Streptococcus pneumoniae Phosphoribosylformylglycinamidine cyclo-ligase (purM)

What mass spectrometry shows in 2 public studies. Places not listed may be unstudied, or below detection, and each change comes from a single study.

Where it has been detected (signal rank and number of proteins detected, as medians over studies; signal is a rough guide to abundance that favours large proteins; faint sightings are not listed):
cultured cells: no. 440 of 1000 (2 studies, 400 to 480)

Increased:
in vivo-mimicking metal medium (IVM-CDM) vs standard CDM [Streptococcus pneumoniae strain BHN100 cultured to exponential phase]: 1.5-fold (n=3)
in vivo-mimicking metal medium (IVM-CDM) vs standard CDM [Streptococcus pneumoniae strain BHN418 cultured to exponential phase]: 1.7-fold (n=3)
RPMI with glucose vs serum [cultures of Streptococcus pneumoniae strain 4496]: 3.2-fold (n=6)
RPMI with glucose vs serum [cultures of Streptococcus pneumoniae strain 4559]: 3.3-fold (n=6)
RPMI with galactose vs serum [cultures of Streptococcus pneumoniae strain 4559]: 1.7-fold (n=6)
RPMI with glucose vs serum [cultures of Streptococcus pneumoniae strain 947]: 3.8-fold (n=6)
RPMI with galactose vs serum [cultures of Streptococcus pneumoniae strain 947]: 2.1-fold (n=6)

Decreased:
galactose vs glucose as sugar in RPMI [cultures of Streptococcus pneumoniae strain 4496]: 2.2-fold (n=6)
galactose vs glucose as sugar in RPMI [cultures of Streptococcus pneumoniae strain 4559]: 1.9-fold (n=6)
galactose vs glucose as sugar in RPMI [cultures of Streptococcus pneumoniae strain 947]: 1.8-fold (n=6)